**LOC100807616 (O-fucosyltransferase family protein), Glycine max [I1KG57]**

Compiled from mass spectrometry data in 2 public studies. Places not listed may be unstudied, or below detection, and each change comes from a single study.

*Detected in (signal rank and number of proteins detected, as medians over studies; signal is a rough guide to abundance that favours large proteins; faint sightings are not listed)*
radicle	rank 2100 of 3100 (1 study)

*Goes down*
radicles of germinating soybean seeds | 50 mM CaCl2 vs water | 2.4-fold (n=3)
roots including hypocotyl of 4-day-old soybean seedlings, cultivar Enrei | flooding (2 days) vs non-flooded, in wild type | 2.3-fold (n=3)